# ydcY (Uncharacterized protein YdcY) in Escherichia coli

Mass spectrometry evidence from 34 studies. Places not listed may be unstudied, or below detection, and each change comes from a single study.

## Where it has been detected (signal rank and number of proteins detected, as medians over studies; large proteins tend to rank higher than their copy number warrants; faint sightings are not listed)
biofilm: no. 560 of 2400 (1 study)
cultured cells (Escherichia coli with Eggerthella lenta): no. 610 of 1300 (1 study)
cultured cells: no. 800 of 2000 (26 studies, middle half 550 to 930)
cultured cells (Escherichia coli with Escherichia phage hildybeyeler): no. 1100 of 2400 (1 study)
cultured cells (Escherichia coli with Escherichia virus T7): no. 1300 of 2700 (1 study)

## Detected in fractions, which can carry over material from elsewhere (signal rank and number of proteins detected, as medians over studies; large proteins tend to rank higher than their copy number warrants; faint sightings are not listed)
cultured cells, insoluble fraction: no. 400 of 2100 (1 study)

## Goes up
Escherichia coli K-12 cells | valine added vs no addition, editing-deficient IleRS with clpB deletion | 2.4x (n=4)
Escherichia coli K-12 cells | valine added vs no addition, editing-deficient IleRS | 2.2x (n=4)
Escherichia coli K-12 cells | norvaline added vs no addition, editing-deficient IleRS | 1.6x (n=4)
OOPS interphase (protein-RNA adducts) from UV-cross-linked Escherichia coli K-12 DH5α cells grown in M9LB medium | exponential phase vs lag phase | 1.5x (n=3)
OOPS interphase (protein-RNA adducts) from UV-cross-linked Escherichia coli K-12 DH5α cells grown in M9LB medium | early stationary phase vs exponential phase | 2.5x (n=3)
Escherichia coli BW25113 cells grown anaerobically in LB with nitrate | mnmA deletion vs wild type | 1.8x (n=3)
human SNU-C5 colorectal cancer cells | EPEC-0 infection (2 h) vs uninfected | 27x (n=2)
human SNU-C5 colorectal cancer cells | EPEC-1 infection (2 h) vs uninfected | 160x (n=2)
human SNU-C5 colorectal cancer cells | EPEC-2 infection (2 h) vs uninfected | 97x (n=2)
human SNU-C5 colorectal cancer cells | EPEC-1 TirAA infection (2 h) vs uninfected | 180x (n=2)

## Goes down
uropathogenic Escherichia coli CFT073 cells grown in MOPS glucose minimal medium | aerobic vs anaerobic growth, wild type | 1.5x (n=3)
Escherichia coli K-12 MG1655 cultures | 5x rnpA49 amplification vs rnpA49 parent, both at 30 C | 1.5x (n=2)
Escherichia coli cells grown in M9 minimal medium | strain LY177 vs strain BW25113, both in glucose | 2.5x (n=3)
Escherichia coli BW25113 cells grown in Mueller Hinton broth, stationary phase | tolC ybjP double deletion vs wild type, stationary phase | 1.8x (n=3)

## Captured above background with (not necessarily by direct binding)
soluble lysate of Escherichia coli on Ni-NTA columns | Resc4 pull-down vs column without bait | quantified only in Resc4 bait (n=2)